# NCU02967 – Ankyrin repeat domain-containing protein in Neurospora crassa [Q1K952]

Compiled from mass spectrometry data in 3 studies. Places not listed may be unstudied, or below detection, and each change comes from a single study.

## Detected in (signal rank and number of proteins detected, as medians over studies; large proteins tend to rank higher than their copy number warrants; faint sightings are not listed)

- conidia [#1200 of 3600 (1 study)]
- mycelium [#1600 of 3600 (1 study)]
- cultured cells [#1600 of 3200 (2 studies, 1300 to 1900)]